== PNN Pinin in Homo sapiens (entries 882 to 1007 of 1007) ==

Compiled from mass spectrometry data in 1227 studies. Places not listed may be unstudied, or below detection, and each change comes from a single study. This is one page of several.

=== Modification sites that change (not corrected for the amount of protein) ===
* S100 phosphorylation (Q9H307): okadaic acid vs untreated, in human retinal pigment epithelial cells: 3.5× lower (n=3)
* S100 phosphorylation (Q9H307): DYRK1B-SFB overexpression (doxycycline, 36 h) vs DYRK1B control line, in human RPE1 epithelial cells: 1.3× higher (n=2)
* S100 phosphorylation (Q9H307): 2 µM rosiglitazone vs solvent control, in differentiated human SGBS adipocytes at day 12: 1.5× lower (n=4)
* S100 phosphorylation (Q9H307): lipid-tethered Siglec-9 glycopolypeptide vs vehicle, both with LPS for 5 min, in CMAS knockout THP-1 macrophages stimulated with LPS: 1.6× lower (n=3)
* S120 phosphorylation (Q9H307): HBSS starvation (1 h) vs fed DMEM, in human A549 cells: 2.2× lower (n=6)
* S289 phosphorylation (Q9H307): vvDD-IL2 vaccinia virus infection vs mock, in human PANC-1 pancreatic carcinoma cells: 4.1× higher (n=4)
* S289 phosphorylation (Q9H307): USP7 inhibitor (2 h) vs untreated, in human retinal pigment epithelial cells: 1.3× higher (n=3)
* S289 phosphorylation (Q9H307): USP7 inhibitor (4 h) vs untreated, in human retinal pigment epithelial cells: 1.5× higher (n=2)
* S347 phosphorylation (Q9H307): CT45 siRNA vs control siRNA, untreated, in human 59M ovarian cancer cells: 1.8× lower (n=4)
* S347 phosphorylation (Q9H307): cardiac progenitor cell EVs (30 min) vs PBS, in human HMEC-1 microvascular endothelial cells: 1.7× higher (n=3)
* S347 phosphorylation (Q9H307): activation for 6 h vs unstimulated, in human Jurkat T cells: 5.9× lower (n=3)
* S347 phosphorylation (Q9H307): cisplatin for 24 h vs untreated, V5 control cells, in human OVCAR5 ovarian cancer cells: 2× lower (n=4)
* S347 phosphorylation (Q9H307): cisplatin for 24 h vs untreated, V5-CT45 cells, in human OVCAR5 ovarian cancer cells: 2.7× lower (n=4)
* S347 phosphorylation (Q9H307): 2 µM rosiglitazone vs solvent control, in differentiated human SGBS adipocytes at day 12: 7× higher (n=4)
* S347 phosphorylation (Q9H307): SCF (30 min) vs untreated, in human skin-derived mast cells cultured from skin: 1.7× lower (n=3)
* S347 phosphorylation (Q9H307): SCF (30 min) vs untreated, in human skin-derived mast cells cultured from foreskin tissue: 1.7× lower (n=3)
* S347 phosphorylation (Q9H307): LB-100 (4 µM, 12 h) vs untreated, in human SW-480 colorectal adenocarcinoma cells: 1.6× lower (n=4)
* S347 phosphorylation (Q9H307): ETC-159 (56 h) vs vehicle, in orthotopic xenograft tumours of human HPAF-II pancreatic cancer cells in NSG mice: 1.7× lower (n=5)
* S375 phosphorylation (Q9H307): differentiated adipocytes (solvent) vs preadipocytes, in differentiated human SGBS adipocytes at day 12 vs human SGBS preadipocytes: 2.8× higher (n=4)
* S381 phosphorylation (Q9H307): 10% serum (10 min) vs untreated, in human HaCaT cells: 1.6× lower (n=4)
* S381 phosphorylation (Q9H307): monkeypox virus infection (24 h) vs mock, in human foreskin fibroblast HFF-1 cells: 1.9× higher (n=5)
* S381 phosphorylation (Q9H307): 10% serum (10 min) vs untreated, in human ML-1 cells: 2.5× lower (n=4)
* S381 phosphorylation (Q9H307): USP7 inhibitor (2 h) vs untreated, in human retinal pigment epithelial cells: 1.6× higher (n=3)
* S381 phosphorylation (Q9H307): USP7 inhibitor (4 h) vs untreated, in human retinal pigment epithelial cells: 2.1× higher (n=2)
* S413 phosphorylation (Q9H307): cisplatin for 24 h vs untreated, V5 control cells, in human OVCAR5 ovarian cancer cells: 3.1× higher (n=4)
* S413 phosphorylation (Q9H307): cisplatin for 24 h vs untreated, V5-CT45 cells, in human OVCAR5 ovarian cancer cells: 3.1× higher (n=4)
* S413 phosphorylation (Q9H307): 4 days vs 0 min of differentiation, in human pluripotent stem cells differentiating into cerebral organoids: 1.3× higher (n=4)
* S413 phosphorylation (Q9H307): hypoxia and glucose deprivation vs normoxia and glucose-replete, in human T24 bladder cancer cells: 2.5× higher (n=3)
* S443 phosphorylation (Q9H307): prostaglandin E2 vs untreated, in human primary CD8+ T cells: 1.9× lower (n=5)
* S443 phosphorylation (Q9H307): z-VAD-FMK added to carfilzomib vs carfilzomib alone, in human MM.1S multiple myeloma cells: 1.5× lower (n=3)
* S450 phosphorylation (Q9H307): MRTX1257 (24 h) vs DMSO, in human NCI-H358 lung cancer cells: 1.4× lower (n=4)
* S450 phosphorylation (Q9H307): cisplatin for 24 h vs untreated, V5 control cells, in human OVCAR5 ovarian cancer cells: 1.8× lower (n=4)
* S450 phosphorylation (Q9H307): cisplatin for 24 h vs untreated, V5-CT45 cells, in human OVCAR5 ovarian cancer cells: 2.8× lower (n=4)
* S450 phosphorylation (Q9H307): copanlisib (24 h) vs vehicle control (24 h), in human pancreatic ductal adenocarcinoma cells: 2× lower (n=3)
* S450 phosphorylation (Q9H307): copanlisib plus subasumstat (24 h) vs vehicle control (24 h), in human pancreatic ductal adenocarcinoma cells: 2× lower (n=3)
* S450 phosphorylation (Q9H307): 8 days vs 0 min of differentiation, in human pluripotent stem cells differentiating into cerebral organoids: 1.5× lower (n=4)
* S458 phosphorylation (Q9H307): additional 10% serum (10 min) vs untreated, in human SU-DHL-4 cells: 6× higher (n=4)
* S48 phosphorylation (Q9H307): 10% serum (10 min) vs untreated, in human HaCaT cells: 9.9× higher (n=4)
* S552 phosphorylation (Q9H307): 30 min anti-IgM stimulation vs unstimulated, both with DMSO solvent, in human BL-2 Burkitt lymphoma cells: 1.7× lower (n=2)
* S658 phosphorylation (Q9H307): MRTX1257 (24 h) vs DMSO, in human MIA PaCa-2 pancreatic cancer cells: 1.4× lower (n=4)
* S658 phosphorylation (Q9H307): vvDD-IL2 vaccinia virus infection vs mock, in human PANC-1 pancreatic carcinoma cells: 1.4× higher (n=4)
* S658 phosphorylation (Q9H307): okadaic acid vs untreated, in human retinal pigment epithelial cells: 1.4× higher (n=3)
* S658 phosphorylation (Q9H307): 4 days vs 0 min of differentiation, in human pluripotent stem cells differentiating into cerebral organoids: 1.3× higher (n=4)
* S658 phosphorylation (Q9H307): 8 days vs 0 min of differentiation, in human pluripotent stem cells differentiating into cerebral organoids: 1.3× higher (n=4)
* S658 phosphorylation (Q9H307): MRTX1257 (72 h) vs DMSO, in human SW837 colorectal cancer cells: 1.5× lower (n=4)
* S66 phosphorylation (Q9H307): hypoxia and glucose deprivation vs normoxia and glucose-replete, in human 5637 bladder cancer cells: 1.7× higher (n=3)
* S66 phosphorylation (Q9H307): HBSS starvation (1 h) vs fed DMEM, in human A549 cells: 2.6× higher (n=6)
* S66 phosphorylation (Q9H307): RICTOR shRNA vs scrambled shRNA, both not irradiated, in human ACHN kidney cancer cells with RICTOR shRNA vs human ACHN kidney cancer cells with scrambled shRNA: 2× higher (n=4)
* S66 phosphorylation (Q9H307): 10% serum (10 min) vs untreated, in human cardiac myocytes (HCM) in culture: 2.7× higher (n=4)
* S66 phosphorylation (Q9H307): VEGFA (5 min) vs untreated, in human coronary artery endothelial cells in culture: 2.7× higher (n=4)
* S66 phosphorylation (Q9H307): VEGFA (15 min) vs untreated, in human coronary artery endothelial cells in culture: 4.7× higher (n=4)
* S66 phosphorylation (Q9H307): 10% serum (10 min) vs untreated, in human DLD-1 cells: 2.5× higher (n=4)
* S66 phosphorylation (Q9H307): MRTX1257 (72 h) vs DMSO, in human NCI-H358 lung cancer cells: 1.7× lower (n=4)
* S66 phosphorylation (Q9H307): 10% serum (10 min) vs untreated, in human HaCaT cells: 4.8× higher (n=4)
* S66 phosphorylation (Q9H307): Salmonella infection (30 min) vs uninfected, in human HCT116 cells: 5× higher (n=3)
* S66 phosphorylation (Q9H307): Salmonella infection (2 h) vs uninfected, in human HCT116 cells: 1.7× higher (n=3)
* S66 phosphorylation (Q9H307): Salmonella infection for 2 h vs 30 min, in human HCT116 cells: 2.8× lower (n=3)
* S66 phosphorylation (Q9H307): advanced heart failure vs non-failing control, in left ventricle myocardium of adult humans: 1.6× higher (n=8)
* S66 phosphorylation (Q9H307): activation for 18 h vs unstimulated, in human Jurkat T cells: 3× lower (n=3)
* S66 phosphorylation (Q9H307): FGF4 (1 h) vs untreated, in human MCF-7 breast cancer cells: 2.2× higher (n=3)
* S66 phosphorylation (Q9H307): tamoxifen-resistant (TAMR) vs parental, both serum-starved and unstimulated, in human MCF7 breast cancer cells: 14× higher (n=3)
* S66 phosphorylation (Q9H307): EGF 5 nM (10 min) vs unstimulated in parental cells, in human MCF7 breast cancer cells: 5× higher (n=3)
* S66 phosphorylation (Q9H307): MRTX1257 (24 h) vs DMSO, in human MIA PaCa-2 pancreatic cancer cells: 1.8× higher (n=4)
* S66 phosphorylation (Q9H307): 10% serum (10 min) vs untreated, in human ML-1 cells: 2.5× higher (n=4)
* S66 phosphorylation (Q9H307): cisplatin for 24 h vs untreated, V5-CT45 cells, in human OVCAR5 ovarian cancer cells: 2× lower (n=4)
* S66 phosphorylation (Q9H307): vvDD-IL2 vaccinia virus infection vs mock, in human PANC-1 pancreatic carcinoma cells: 1.9× higher (n=4)
* S66 phosphorylation (Q9H307): okadaic acid vs untreated, in human retinal pigment epithelial cells: 1.5× higher (n=3)
* S66 phosphorylation (Q9H307): DYRK1A(WT)-SFB overexpression vs parental, in human RPE-1 retinal pigment epithelial cells: 2× lower (n=4)
* S66 phosphorylation (Q9H307): kinase-dead DYRK1A(K188R)-SFB vs wild-type DYRK1A-SFB overexpression, in human RPE-1 retinal pigment epithelial cells: 1.7× higher (n=4)
* S66 phosphorylation (Q9H307): 2 µM rosiglitazone vs solvent control, in differentiated human SGBS adipocytes at day 12: 1.7× lower (n=4)
* S66 phosphorylation (Q9H307): differentiated adipocytes (solvent) vs preadipocytes, in differentiated human SGBS adipocytes at day 12 vs human SGBS preadipocytes: 2.1× lower (n=4)
* S66 phosphorylation (Q9H307): SCF (8 min) vs untreated, in human skin-derived mast cells cultured from skin: 4.2× higher (n=3)
* S66 phosphorylation (Q9H307): SCF (30 min) vs untreated, in human skin-derived mast cells cultured from skin: 3.8× higher (n=3)
* S66 phosphorylation (Q9H307): SCF (8 min) vs untreated, in human skin-derived mast cells cultured from foreskin tissue: 4.2× higher (n=3)
* S66 phosphorylation (Q9H307): SCF (30 min) vs untreated, in human skin-derived mast cells cultured from foreskin tissue: 3.8× higher (n=3)
* S66 phosphorylation (Q9H307): LB-100 (4 µM, 12 h) vs untreated, in human SW-480 colorectal adenocarcinoma cells: 2.3× higher (n=4)
* S66 phosphorylation (Q9H307): soluble Siglec-9 glycopolypeptide vs vehicle, both with LPS for 5 min, in CMAS knockout THP-1 macrophages stimulated with LPS: 1.4× higher (n=3)
* S66 phosphorylation (Q9H307): lipid-tethered Siglec-9 glycopolypeptide vs vehicle, both with LPS for 5 min, in CMAS knockout THP-1 macrophages stimulated with LPS: 2.6× higher (n=3)
* S66 phosphorylation (Q9H307): hypertonic shock for 5 min vs untreated control, in human WTC11 induced pluripotent stem cells in pluripotency medium: 7.6× higher (n=4)
* S672 phosphorylation (Q9H307): vvDD-IL2 vaccinia virus infection vs mock, in human PANC-1 pancreatic carcinoma cells: 1.3× higher (n=4)
* S68 phosphorylation (Q9H307): vvDD-IL2 vaccinia virus infection vs mock, in human PANC-1 pancreatic carcinoma cells: 1.7× higher (n=4)
* S68 phosphorylation (Q9H307): USP7 inhibitor (4 h) vs untreated, in human retinal pigment epithelial cells: 1.3× higher (n=2)
* S68 phosphorylation (Q9H307): okadaic acid vs untreated, in human retinal pigment epithelial cells: 1.5× higher (n=3)
* S68 phosphorylation (Q9H307): DYRK1A(WT)-SFB overexpression vs parental, in human RPE-1 retinal pigment epithelial cells: 1.8× lower (n=4)
* S68 phosphorylation (Q9H307): kinase-dead DYRK1A(K188R)-SFB vs wild-type DYRK1A-SFB overexpression, in human RPE-1 retinal pigment epithelial cells: 1.6× higher (n=4)
* S68 phosphorylation (Q9H307): 4 days vs 0 min of differentiation, in human pluripotent stem cells differentiating into cerebral organoids: 1.5× higher (n=4)
* S690 phosphorylation (Q9H307): CT45 siRNA vs control siRNA, untreated, in human 59M ovarian cancer cells: 3.2× higher (n=4)
* S690 phosphorylation (Q9H307): 30 min anti-IgM stimulation vs unstimulated, both with DMSO solvent, in human BL-2 Burkitt lymphoma cells: 1.4× higher (n=2)
* S690 phosphorylation (Q9H307): Salmonella infection (30 min) vs uninfected, in human HCT116 cells: 1.9× higher (n=3)
* S690 phosphorylation (Q9H307): Salmonella infection for 2 h vs 30 min, in human HCT116 cells: 1.6× lower (n=3)
* S690 phosphorylation (Q9H307): activation for 15 min vs unstimulated, in human Jurkat T cells: 7.2× higher (n=3)
* S690 phosphorylation (Q9H307): activation for 6 h vs unstimulated, in human Jurkat T cells: 7.5× higher (n=3)
* S690 phosphorylation (Q9H307): activation for 18 h vs unstimulated, in human Jurkat T cells: 5.3× higher (n=3)
* S690 phosphorylation (Q9H307): cisplatin for 24 h vs untreated, V5-CT45 cells, in human OVCAR5 ovarian cancer cells: 4.8× lower (n=4)
* S690 phosphorylation (Q9H307): vvDD-IL2 vaccinia virus infection vs mock, in human PANC-1 pancreatic carcinoma cells: 1.8× higher (n=4)
* S690 phosphorylation (Q9H307): USP7 inhibitor (4 h) vs untreated, in human retinal pigment epithelial cells: 1.4× lower (n=2)
* S690 phosphorylation (Q9H307): SCF (8 min) vs untreated, in human skin-derived mast cells cultured from skin: 2.1× higher (n=3)
* S690 phosphorylation (Q9H307): SCF (8 min) vs untreated, in human skin-derived mast cells cultured from foreskin tissue: 2.1× higher (n=3)
* S690 phosphorylation (Q9H307): 8 days vs 0 min of differentiation, in human pluripotent stem cells differentiating into cerebral organoids: 1.5× higher (n=4)
* S692 phosphorylation (Q9H307): CT45 siRNA vs control siRNA, untreated, in human 59M ovarian cancer cells: 2× higher (n=4)
* S692 phosphorylation (Q9H307): 30 min anti-IgM stimulation vs unstimulated, both with DMSO solvent, in human BL-2 Burkitt lymphoma cells: 2.2× lower (n=2)
* S692 phosphorylation (Q9H307): Prostetin (250 nM, 1 h) vs DMSO, both stimulated with bFGF, in human D425 medulloblastoma cells: 1.3× higher (n=3)
* S692 phosphorylation (Q9H307): Salmonella infection (30 min) vs uninfected, in human HCT116 cells: 1.9× higher (n=3)
* S692 phosphorylation (Q9H307): Salmonella infection for 2 h vs 30 min, in human HCT116 cells: 1.6× lower (n=3)
* S692 phosphorylation (Q9H307): vvDD-IL2 vaccinia virus infection vs mock, in human PANC-1 pancreatic carcinoma cells: 1.4× higher (n=4)
* S692 phosphorylation (Q9H307): okadaic acid vs untreated, in human retinal pigment epithelial cells: 1.6× lower (n=3)
* S694 phosphorylation (Q9H307): CT45 siRNA vs control siRNA, untreated, in human 59M ovarian cancer cells: 2.3× higher (n=4)
* S694 phosphorylation (Q9H307): 30 min anti-IgM stimulation vs unstimulated, both with DMSO solvent, in human BL-2 Burkitt lymphoma cells: 1.7× higher (n=2)
* S694 phosphorylation (Q9H307): Salmonella infection (30 min) vs uninfected, in human HCT116 cells: 1.9× higher (n=3)
* S694 phosphorylation (Q9H307): Salmonella infection (2 h) vs uninfected, in human HCT116 cells: 2× higher (n=3)
* S694 phosphorylation (Q9H307): doxycycline-induced KRAS G12D vs vehicle, in human iPSC-derived alveolar epithelial type 2 cells carrying doxycycline-inducible KRAS G12D: 1.6× lower (n=4)
* S694 phosphorylation (Q9H307): brigatinib (2.5 µM, 1 h) vs untreated, in human OVCAR-8 ovarian cancer cells: 1.9× lower (n=3)
* S694 phosphorylation (Q9H307): vvDD-IL2 vaccinia virus infection vs mock, in human PANC-1 pancreatic carcinoma cells: 1.8× higher (n=4)
* S695 phosphorylation (Q9H307): doxycycline-induced KRAS G12D vs vehicle, in human iPSC-derived alveolar epithelial type 2 cells carrying doxycycline-inducible KRAS G12D: 1.4× lower (n=4)
* S695 phosphorylation (Q9H307): okadaic acid vs untreated, in human retinal pigment epithelial cells: 1.8× lower (n=3)
* S695 phosphorylation (Q9H307): DYRK1B-SFB overexpression (doxycycline, 36 h) vs DYRK1B control line, in human RPE1 epithelial cells: 1.6× higher (n=2)
* S84 phosphorylation (Q9H307): DYRK1B-SFB overexpression (doxycycline, 36 h) vs DYRK1B control line, in human RPE1 epithelial cells: 2.1× higher (n=2)
* S96 phosphorylation (Q9H307): 30 min anti-IgM stimulation vs unstimulated, both with DMSO solvent, in human BL-2 Burkitt lymphoma cells: 1.3× higher (n=2)
* S96 phosphorylation (Q9H307): monkeypox virus infection (12 h) vs mock, in human foreskin fibroblast HFF-1 cells: 2.6× higher (n=5)
* S96 phosphorylation (Q9H307): monkeypox virus infection (24 h) vs mock, in human foreskin fibroblast HFF-1 cells: 3.2× higher (n=5)
* S96 phosphorylation (Q9H307): 2 µM rosiglitazone vs solvent control, in differentiated human SGBS adipocytes at day 12: 3.9× lower (n=4)
* S96 phosphorylation (Q9H307): differentiated adipocytes (solvent) vs preadipocytes, in differentiated human SGBS adipocytes at day 12 vs human SGBS preadipocytes: 6.8× higher (n=4)
* S96 phosphorylation (Q9H307): SCF (30 min) vs untreated, in human skin-derived mast cells cultured from skin: quantified only in SCF 30 min (n=3)
* S96 phosphorylation (Q9H307): SCF (8 min) vs untreated, in human skin-derived mast cells cultured from foreskin tissue: quantified only in SCF 8 min (n=3)
* S96 phosphorylation (Q9H307): SCF (30 min) vs untreated, in human skin-derived mast cells cultured from foreskin tissue: quantified only in SCF 30 min (n=3)
* T657 phosphorylation (Q9H307): 30 min anti-IgM stimulation vs unstimulated, both with DMSO solvent, in human BL-2 Burkitt lymphoma cells: 1.5× higher (n=2)